**PF3D7_1439300, Sad1/UNC domain-containing protein, putative in Plasmodium falciparum [Q8IL76]**

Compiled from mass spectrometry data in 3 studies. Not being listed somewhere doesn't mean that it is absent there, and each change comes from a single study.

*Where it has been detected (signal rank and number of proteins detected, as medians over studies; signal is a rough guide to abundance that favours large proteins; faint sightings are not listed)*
gametocytes	#700 of 4300 (1 study)
asexual blood stage (Plasmodium falciparum with Homo sapiens)	#2400 of 5900 (1 study)
cultured cells	#2000 of 3800 (2 studies, 1900 to 2000)